## Danio rerio RAB41, member RAS oncogene family (rab41)

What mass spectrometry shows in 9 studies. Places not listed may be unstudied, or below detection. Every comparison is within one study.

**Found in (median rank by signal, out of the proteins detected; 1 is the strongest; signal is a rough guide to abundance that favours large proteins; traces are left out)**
larval trunk  rank 350 of 5700 (1 study)
embryo  rank 540 of 3800 (1 study)
endothelial cells  rank 830 of 2000 (1 study)
larva  rank 1600 of 6000 (1 study)
PAC2 cells  rank 1700 of 6400 (1 study)
eye  rank 1200 of 2700 (1 study)
liver  rank 1700 of 5200 (1 study)
sperm  rank 1900 of 4700 (1 study)
atrium  rank 3500 of 5300 (1 study)
ventricle  rank 3400 of 5000 (1 study)